OsJ_24930 eRF1 domain-containing protein in Oryza sativa

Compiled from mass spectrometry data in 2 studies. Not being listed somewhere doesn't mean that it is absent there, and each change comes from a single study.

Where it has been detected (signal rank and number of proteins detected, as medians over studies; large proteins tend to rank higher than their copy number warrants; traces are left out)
* seed	rank 410 of 6000 (1 study)
* leaf	rank 780 of 7700 (2 studies, 650 to 900)

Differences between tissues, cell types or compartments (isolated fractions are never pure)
* seed vs leaf, in Oryza sativa: 2-fold higher (n=3)